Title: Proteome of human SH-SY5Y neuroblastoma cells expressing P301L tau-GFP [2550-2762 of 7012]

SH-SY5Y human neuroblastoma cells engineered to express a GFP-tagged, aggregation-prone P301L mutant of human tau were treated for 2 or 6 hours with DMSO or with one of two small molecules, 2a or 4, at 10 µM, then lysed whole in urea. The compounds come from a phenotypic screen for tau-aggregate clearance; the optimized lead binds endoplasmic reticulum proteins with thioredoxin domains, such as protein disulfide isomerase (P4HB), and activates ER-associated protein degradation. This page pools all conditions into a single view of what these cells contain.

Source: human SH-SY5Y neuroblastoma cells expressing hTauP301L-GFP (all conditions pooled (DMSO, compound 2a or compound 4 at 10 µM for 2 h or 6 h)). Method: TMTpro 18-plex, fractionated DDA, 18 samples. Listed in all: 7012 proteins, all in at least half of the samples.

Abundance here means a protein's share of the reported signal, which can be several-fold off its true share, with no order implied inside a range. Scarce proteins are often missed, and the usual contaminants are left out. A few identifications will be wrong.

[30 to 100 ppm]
ABRAXAS2; AKAP8; AKT3; ALKBH4; ANAPC1; AP3M1; AP3S1; ARFGAP1; ARFIP2; ARID1B; ARL6IP1; ARL8A; ATL3; ATP2B1; BCCIP; BCKDHB.
BCR; BIN1; BRAT1; C1orf52; CACTIN; CARD10; CAT; CBL; CCDC50; CCDC71L; CDK2; COMMD3; CTDSPL2; DBR1; DCP1A; DDX41.
DDX49; DHCR7; DIABLO; DIP2B; DLG1; DLK1; DSC2/DSC3/DSC1; DUS3L; ECI2; EED; EGFR; EIF2B2; EML5; EXOSC8; FBXL18; FKBP2.
FNBP1; FSAF1; GABARAP/GABARAPL1; GABPB1; GADD45GIP1; GARRE1; GBF1; GFUS; GID8; GLDC; GMPPA; GNE; GOLGA4; GOLIM4; GPX4; GSPT2.
GSS; GSTM2; GTF2A2; HACD1; HAND2; HARS2; HDHD2; HGH1; IKBKG; IMPDH1; INTS13; IVD; IVNS1ABP; KHDRBS3; KIDINS220; KIF22.
KIF2C; KPNA3; LDAH; LRRFIP2; LSM14B; MAP1LC3B/MAP1LC3B2; MED23; METTL2B; MIEF1; MORF4L1; MRPL27; MRPL35; MRPL41; MRPS18B; MRRF; MYL6B.
NAT14; NCOR1; NDUFB11; NDUFB4; NDUFB5; NDUFB6; NDUFS4; NDUFV3; NELFA; NELFCD; NFYC; NGDN; NHP2; NIBAN2; NIP7; NOL4.
NOL9; NUF2; NUSAP1; ORC3; OXA1L; P3H1; PAFAH1B2; PARD3; PCBP3; PCYT2; PEF1; PHAX; PHC2; PHF3; PHKA1; PIK3CB.
PLXNA1; PLXNA2; PML; PODXL; POLR2D; POLRMT; PPP1R18; PPP1R2/PPP1R2B; PPP2R5C; PPP4R1; PRCC; PRPF38A; PRPSAP2; PRRC1; PRUNE1; PSME4.
PSPH; PTK2; PTRHD1; RABEP2; RABGGTA; RACGAP1; RAD18; RAD23A; RALGAPA1; RBM19; RDH14; REPS1; RIOK1; RIOX2; RPH3A; RRP8.
RUSF1; SAAL1; SAMD1; SAP30BP; SCOC; SEC24B; SEC61B; SEPHS1; SHD; SLC7A5; SLU7; SNX4; SNX5; SSU72; STAMBP; STEEP1.
STK4; STT3B; SURF4; TACC3; TELO2; THADA; TM9SF2; TMA16; TMEM126A; TMOD2; TMSB15B/TMSB15A; TMX2; TMX3; TONSL; TOP3A; TRAFD1.
TRIM2; TUBB6; TUBB8; TXNDC9; UBE2A; UBE2S; UBE4A; UFM1; UNC119B; UPF2; UVSSA; VAC14; VAMP7; VPS33B; WASHC4; WDR6.
XPC; ZMAT2; ZNF280C; ZNF738; ZSCAN21.